FLNA (Filamin A), Equus caballus [F7BH02]

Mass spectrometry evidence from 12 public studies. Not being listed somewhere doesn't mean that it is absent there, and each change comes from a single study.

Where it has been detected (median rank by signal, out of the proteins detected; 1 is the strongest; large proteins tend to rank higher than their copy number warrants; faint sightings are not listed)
- myofibroblasts — rank 2 of 3200 (1 study)
- dental pulp — rank 4 of 880 (1 study)
- common digital extensor tendon — rank 69 of 3800 (1 study)
- superficial digital flexor tendon — rank 77 of 4600 (1 study)
- deep digital flexor tendon — rank 73 of 3900 (1 study)
- yolk sac fluid — rank 42 of 660 (1 study)
- synovial fluid — rank 58 of 670 (1 study)
- right ventricle — rank 170 of 4600 (1 study)
- endometrium — rank 160 of 2000 (1 study)
- right atrium — rank 230 of 3900 (2 studies, 110 to 340)
- left atrium — rank 200 of 3100 (3 studies, 180 to 310)
- left ventricle — rank 390 of 3600 (2 studies, 230 to 550)
- articular cartilage — rank 1400 of 3000 (1 study)

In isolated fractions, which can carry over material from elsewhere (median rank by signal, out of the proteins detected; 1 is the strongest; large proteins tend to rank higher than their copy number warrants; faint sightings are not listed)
- myofibroblasts, culture medium — rank 9 of 610 (1 study)
- co-culture, culture medium — rank 9 of 600 (1 study)
- superficial digital flexor tendon, interfascicular matrix — rank 11 of 370 (1 study)
- endometrial mesenchymal stem cells, culture medium — rank 11 of 230 (1 study)
- synovial fluid, depleted of abundant proteins — rank 78 of 280 (1 study)